Title: Thsd4 Thrombospondin type-1 domain-containing protein 4 in Mus musculus

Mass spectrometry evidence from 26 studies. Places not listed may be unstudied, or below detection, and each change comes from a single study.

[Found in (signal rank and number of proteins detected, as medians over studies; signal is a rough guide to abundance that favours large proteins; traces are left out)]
- thoracic aorta — #490 of 7900 (1 study)
- lung fibroblasts — #580 of 7100 (1 study)
- aorta — #820 of 4000 (4 studies, 490 to 1900)
- cornea — #510 of 1100 (1 study)
- aortic root — #820 of 2400 (1 study)
- hepatoma cells — #3600 of 8600 (1 study)
- fetal liver HSPCs — #2300 of 3300 (1 study)
- circle of Willis — #2600 of 4000 (1 study)
- glomerulus — #3400 of 6100 (3 studies, 960 to 4700)
- kidney — #4800 of 7500 (2 studies, 4600 to 5100)
- podocytes — #4800 of 7400 (1 study)
- pancreatic cancer cells — #4800 of 7100 (1 study)
- hippocampal neurons — #5500 of 8000 (1 study)
- glomeruli — #6800 of 9700 (1 study)

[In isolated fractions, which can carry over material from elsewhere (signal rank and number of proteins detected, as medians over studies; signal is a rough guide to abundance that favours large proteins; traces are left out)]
- pancreatic ductal adenocarcinoma cells, integrin adhesion complexes — #45 of 420 (1 study)
- MC3T3-E1 cells, matrix vesicles — #120 of 1600 (1 study)
- 8661 pancreatic cancer cells, culture medium — #610 of 2600 (1 study)
- early differentiated embryonic stem cells, chromatin — #1200 of 4200 (1 study)

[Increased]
- C2C12 mouse myotubes | T-cadherin siRNA vs control siRNA | 3.1× (n=4)
- sciatic nerve of C57BL/6J mice | 14-week-old vs 4-week-old females | 2.4× (n=3)

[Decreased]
- secreted proteins in concentrated culture supernatant of mouse 9091 pancreatic cancer cells | trametinib plus nintedanib (3 days) vs untreated | 5.8× (n=3)
- secreted proteins in concentrated culture supernatant of mouse 9091 pancreatic cancer cells | trametinib plus nintedanib (7 days) vs untreated | 2.8× (n=3)
- aorta arch of adult male Ldlr-/- mice | high-fat diet vs normal chow diet | 2× (n=5)
- aorta of Ldlr-deficient mice | high-fat diet vs regular chow diet, 6 months | 2× (n=4)
- kidney of C57BL/6J mice | 4 weeks vs 1 week of age | 4.9× (n=10)
- matrix vesicles isolated from extracellular matrix of MC3T3-E1 mouse osteoblast cultures | day 21 vs day 7 of osteogenic differentiation | 2× (n=3)